Afamin (Afm) in Rattus norvegicus

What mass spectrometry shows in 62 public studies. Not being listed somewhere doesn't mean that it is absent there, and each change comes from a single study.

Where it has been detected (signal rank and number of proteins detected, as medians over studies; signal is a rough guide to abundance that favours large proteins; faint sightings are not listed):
cerebrospinal fluid; #38 of 730 (2 studies, 31 to 44)
blood plasma; #32 of 230 (3 studies, 27 to 36)
urine; #92 of 1900 (1 study)
right atrium; #230 of 5700 (1 study)
bronchoalveolar lavage fluid; #68 of 470 (1 study)
left atrium; #260 of 5600 (1 study)
neurointermediate lobe of pituitary; #320 of 7400 (2 studies, 200 to 430)
left ventricle; #440 of 5400 (1 study)
heart left ventricle; #400 of 3300 (5 studies, 280 to 1200)
skin; #200 of 780 (1 study)
lung; #540 of 5100 (3 studies, 460 to 780)
right ventricle; #480 of 3200 (2 studies, 430 to 540)
cochlea; #450 of 2000 (1 study)
blood; #430 of 1400 (1 study)
heart; #700 of 2100 (11 studies, middle half 540 to 850)
testis; #890 of 3000 (4 studies, 600 to 3500)
liver; #970 of 3300 (12 studies, middle half 850 to 1200)
skeletal muscle; #700 of 1700 (1 study)
submandibular gland; #1200 of 4700 (1 study)
heart ventricle; #790 of 2100 (1 study)
prostate; #1200 of 3900 (1 study)
spleen; #1100 of 2600 (1 study)
visual cortex; #930 of 1900 (1 study)
ovary; #1100 of 2400 (1 study)
thymus; #1400 of 3800 (1 study)
muscle; #900 of 1400 (1 study)
kidney; #1500 of 4000 (6 studies, 1100 to 5100)
colon; #1000 of 1800 (1 study)
frontal cortex; #2100 of 6700 (1 study)
heart primordium; #2400 of 7200 (1 study)
lateral septum; #1800 of 3800 (1 study)
spinal cord; #2400 of 6700 (2 studies, 2000 to 2900)
trigeminal ganglion; #2700 of 4800 (1 study)
primitive heart tube; #3500 of 7100 (1 study)
hippocampus; #3600 of 5600 (3 studies, 2500 to 3700)
INS-1E cells; #6300 of 10000 (1 study)

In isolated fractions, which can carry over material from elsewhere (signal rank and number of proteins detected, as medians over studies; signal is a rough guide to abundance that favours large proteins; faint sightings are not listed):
blood plasma, depleted of abundant proteins; #34 of 2800 (2 studies, 18 to 49)
urine, extracellular vesicles; #17 of 410 (1 study)
primary hepatocytes, culture medium; #170 of 720 (1 study)
liver, microsomes; #1400 of 5400 (1 study)

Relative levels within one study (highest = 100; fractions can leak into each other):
heart 100, lung 66, testis 53, skeletal muscle 35, down to brain 5
lung 100, skeletal muscle 15, kidney 14, testis 13

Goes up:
doxorubicin vs saline, in hearts of young Sprague-Dawley rats, males and females pooled: 1.6× (n=6)
4 h after 13.5 min ischemia-reperfusion vs early time point, without preconditioning, in left ventricular myocardium of adult male Sprague-Dawley rats: 2.1× (n=8)
pregnancy (day 18 of gestation) vs non-pregnant, in liver of adult female Wistar rats: 1.6× (n=7)
3 h after oleic acid vs before treatment, in lung tissue of rats: 4.7× (n=3)
6 h after oleic acid vs before treatment, in lung tissue of rats: 3.7× (n=3)
24 h after oleic acid vs before treatment, in lung tissue of rats: 1.7× (n=3)
cryoapplication spinal cord injury site vs intact (15 h), in spinal cord of adult Sprague-Dawley rats: 6.1× (n=2)

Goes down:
pork protein diet vs casein diet, in liver of male Sprague-Dawley rats: 2.5× (n=10)

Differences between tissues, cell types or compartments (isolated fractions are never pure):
brain vs liver, in Rattus norvegicus: quantified only in liver (n=3)
defect callus with scaffold vs contralateral bone, non-diabetic rats, 21 days, in femoral bone tissue of rats: 2× higher (n=4)
defect callus with scaffold vs contralateral bone, diabetic rats, 21 days, in femoral bone tissue of rats: 1.9× higher (n=4)
kidney vs lung, in Rattus norvegicus: 3× lower (n=8, technical repeats)
liver vs brain, in Rattus norvegicus: 5.5× higher (n=8, technical repeats)
lung vs kidney, in Rattus norvegicus: 6.7× higher (n=4)
right atrium vs right ventricle, in heart tissue of rats: 1.7× higher (n=3)
skeletal muscle vs heart, in Rattus norvegicus: 2.4× lower (n=8, technical repeats)